# Mus musculus Sgk3, Serine/threonine-protein kinase Sgk3

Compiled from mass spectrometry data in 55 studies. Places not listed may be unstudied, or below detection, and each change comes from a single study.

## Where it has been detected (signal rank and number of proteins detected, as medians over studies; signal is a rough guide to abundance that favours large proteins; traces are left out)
- gonadal white adipocytes | rank 2600 of 7600 (1 study)
- spermatogonia | rank 2800 of 7300 (1 study)
- AML cells | rank 2500 of 5600 (1 study)
- blood myeloid cells | rank 2700 of 6000 (1 study)
- peritoneal macrophages | rank 3100 of 6800 (1 study)
- Hoxb8-derived neutrophils | rank 2400 of 3900 (1 study)
- liver | rank 3500 of 7800 (5 studies, 3200 to 5100)
- spinal cord macrophages | rank 3700 of 8400 (1 study)
- bone marrow neutrophils | rank 2700 of 4200 (1 study)
- cytotoxic T cells | rank 3300 of 6300 (2 studies, 3000 to 3700)
- preosteoclasts | rank 3100 of 5600 (1 study)
- kidney | rank 3500 of 6700 (2 studies, 2600 to 4400)
- spinal cord neural stem cells | rank 3200 of 5400 (1 study)
- bone marrow monocytes | rank 2900 of 4100 (1 study)
- embryonic stem cells | rank 3800 of 7200 (2 studies, 3100 to 4400)
- RAW264.7 cells | rank 3800 of 6200 (1 study)
- bone marrow inflammatory monocytes | rank 4000 of 6700 (1 study)
- cultured microglia | rank 4200 of 7000 (1 study)
- spleen | rank 4600 of 8300 (5 studies, 2900 to 5700)
- bone marrow | rank 4400 of 7600 (2 studies, 4300 to 4500)
- microglia | rank 4500 of 7400 (3 studies, 4100 to 6700)
- glomeruli | rank 5300 of 9700 (1 study)
- MutuDC cells | rank 4300 of 6400 (1 study)
- testis | rank 5100 of 8600 (3 studies, 2400 to 5800)
- bone marrow-derived macrophages | rank 4400 of 6300 (5 studies, 2800 to 5100)
- CD8+ T cells | rank 4800 of 7200 (2 studies, 4400 to 5100)
- blood progenitor cells | rank 5100 of 8300 (1 study)
- podocytes | rank 5000 of 7400 (1 study)
- pluripotent stem cells | rank 4900 of 7000 (1 study)
- Hepa 1-6 cells | rank 5200 of 7800 (1 study)

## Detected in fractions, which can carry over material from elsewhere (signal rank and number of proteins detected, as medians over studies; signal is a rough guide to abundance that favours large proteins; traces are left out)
- bone marrow, cytoplasm | rank 2300 of 8000 (1 study)

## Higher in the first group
- sorted CD45-intermediate B220-intermediate IgM-negative pro- and pre-B cell precursors from bone marrow of mice | leukemia with heterozygous mutant IL7R vs control pro/pre-B cells | quantified only in IL7R het leukemia (n=3)
- mouse EPP2 pancreatic cancer cells with doxycycline-induced Cas9 | Elp3 knockout vs control, both DMSO | 1.5× (n=5)
- neutrophils differentiated from mouse Hoxb8 cells for 4 days vs mouse Hoxb8 cell-derived progenitors, before differentiation | day 4 neutrophils vs day 0 progenitors, control cells | 3× (n=3)
- Lin-negative leukemia stem cells sorted from spleens of leukemic mice | Slc6a6 (TauT) knockout vs wild type | 1.9× (n=5)
- mouse MIN6 pancreatic beta-cells | Tmed6 knockdown vs control | 1.7× (n=4)
- sorted male germ cells from mouse testis | early diplotene vs late pachytene spermatocytes | 1.8× (n=3)

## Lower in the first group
- primary B cells from mouse lymph nodes | activated vs naive | 4.6× (n=3)
- B cells purified from lymph nodes of adult C57BL/6 mice | anti-CD40 + IL-4 (40 h) vs naive | 1.7× (n=3)
- B cells purified from lymph nodes of adult C57BL/6 mice | anti-IgM (40 h) vs naive | 10× (n=3)
- B cells purified from lymph nodes of adult C57BL/6 mice | anti-IgM + anti-CD40 (40 h) vs naive | 4.8× (n=3)
- B cells purified from lymph nodes of adult C57BL/6 mice | anti-IgM + anti-CD40 + IL-4 (40 h) vs naive | 15× (n=3)
- B cells purified from lymph nodes of adult C57BL/6 mice | anti-IgM + IL-4 (40 h) vs naive | 11× (n=3)
- in vitro activated cytotoxic T lymphocytes from mouse, maintained in IL-2 | Usp30 knockout vs wild type, IL-2 maintained | 2× (n=4)
- in vitro activated cytotoxic T lymphocytes from mouse, maintained in IL-2 | Usp30 knockout vs wild type, both restimulated with anti-CD3 for 4.5 h plus cycloheximide | 2.3× (n=4)
- kidney of C57BL/6J mice | 4 weeks vs 1 week of age | 1.7× (n=10)
- leukemia stem cell-enriched GFP+Kit+ bone marrow cells from mice transplanted with LSK cells transduced with an oncogene | AML1-ETO-driven vs MLL-AF9-driven leukemia | 3× (n=4)
- sorted male germ cells from mouse testis | round spermatids vs late diplotene spermatocytes | 1.8× (n=3)
- sorted male germ cells from mouse testis | early pachytene vs zygotene spermatocytes | 2.3× (n=3)

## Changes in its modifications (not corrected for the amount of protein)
- S126 phosphorylation (Q9ERE3): hippocampus of adult male C57BL/6N mice | pilocarpine-induced status epilepticus vs mock treatment, both 4 h after, diazepam given to both | 1.5× lower (n=4)
- S129 phosphorylation (Q9ERE3): hippocampus of adult male C57BL/6N mice | pilocarpine-induced status epilepticus vs mock treatment, both 4 h after, diazepam given to both | 1.5× lower (n=4)